UBR4 – Multifunctional fusion protein in Canis lupus

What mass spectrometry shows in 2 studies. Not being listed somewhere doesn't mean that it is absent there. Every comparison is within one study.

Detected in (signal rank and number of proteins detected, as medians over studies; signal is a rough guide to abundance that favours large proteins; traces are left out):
  MDCK cells (Canis lupus familiaris with Influenza A virus): no. 450 of 1300 (1 study)
  SI-6 cells (Canis lupus familiaris with Influenza A virus): no. 500 of 1300 (1 study)
  mammary tumor: no. 700 of 2000 (1 study)